**Oryza sativa indole-3-glycerol-phosphate synthase (Os04g0467700)**

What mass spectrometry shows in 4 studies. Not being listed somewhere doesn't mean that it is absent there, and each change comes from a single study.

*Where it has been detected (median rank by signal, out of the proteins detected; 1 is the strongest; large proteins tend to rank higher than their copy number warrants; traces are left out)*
• leaf  no. 1300 of 3700 (2 studies, 860 to 1700)
• seedling  no. 2000 of 4200 (1 study)
• shoot  no. 2300 of 4300 (1 study)
• shoot (Oryza sativa with Rhizoctonia solani)  no. 2400 of 4300 (1 study)